== tdcB (L-threonine dehydratase catabolic TdcB), Staphylococcus aureus ==

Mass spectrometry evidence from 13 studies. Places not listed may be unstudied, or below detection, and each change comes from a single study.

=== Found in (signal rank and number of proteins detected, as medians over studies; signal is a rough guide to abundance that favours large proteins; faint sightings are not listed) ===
• cultured cells | rank 130 of 1500 (12 studies, middle half 95 to 280)

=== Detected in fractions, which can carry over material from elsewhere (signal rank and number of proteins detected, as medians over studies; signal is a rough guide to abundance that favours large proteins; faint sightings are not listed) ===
• cultured cells, cell surface | rank 120 of 750 (1 study)
• cultured cells, culture medium | rank 130 of 800 (1 study)

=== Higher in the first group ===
• A549 cell infection environment vs TSB medium, in ciprofloxacin-sensitive Staphylococcus aureus (strain NCTC 8325 background): 20× (n=3)
• monensin-resistant mutant 2 vs susceptible parent strain, in Staphylococcus aureus USA300 JE2 strains grown in Mueller-Hinton broth: 1.6× (n=2)
• monensin-resistant mutant 3 vs susceptible parent strain, in Staphylococcus aureus USA300 JE2 strains grown in Mueller-Hinton broth: 4× (n=2)
• monensin-resistant mutant 4 vs susceptible parent strain, in Staphylococcus aureus USA300 JE2 strains grown in Mueller-Hinton broth: 11× (n=2)
• 0.39 µM I16 vs DMSO, exponential phase, in Staphylococcus aureus NCTC 8325 cultures in exponential growth phase: 1.5× (n=3)
• 6 h vs 3 h of growth, in cells of Staphylococcus aureus USA300 LAC grown in TSB: 4.8× (n=4)
• 16 h vs 3 h of growth, in cells of Staphylococcus aureus USA300 LAC grown in TSB: 5.3× (n=4)
• growth in milk vs growth on bovine serum, in Staphylococcus aureus JE2 (MRSA) cultures grown on agar: 29× (n=5)

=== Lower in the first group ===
• sorafenib-resistant isolate (3rd) vs wild type, in Staphylococcus aureus NCTC 8325 cells grown in B medium: 2× (n=4)
• 3.13 µM I16 vs DMSO, stationary phase, in Staphylococcus aureus NCTC 8325 cultures in stationary growth phase: 1.5× (n=3)
• 500 µM 2,2-dipyridyl (6 h) vs untreated, in Staphylococcus aureus USA300 LAC wild-type cells grown in TSB: 2.5× (n=3)
• 6 µM L15 (5 h) vs DMSO, in Staphylococcus aureus USA300 Lac (JE2) cells: 1.8× (n=4)
• cefazolin (16 µg/mL) vs untreated, in Staphylococcus aureus USA300 JE2 cultures in BHI broth: 5.4× (n=3)
• growth on bovine serum vs growth on BHI, in Staphylococcus aureus JE2 (MRSA) cultures grown on agar: 520× (n=5)
• growth in milk vs growth on BHI, in Staphylococcus aureus JE2 (MRSA) cultures grown on agar: 19× (n=5)

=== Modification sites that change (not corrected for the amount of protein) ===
• S341 phosphorylation (Q2FYJ3): stp deletion vs wild type, in Staphylococcus aureus cultures exposed to acidic DMEM: 2.9× higher (n=4)
• T340 phosphorylation (Q2FYJ3): stp deletion vs wild type, both at pH 5.5, in Staphylococcus aureus NCTC 8325 cells: 10× higher (n=4)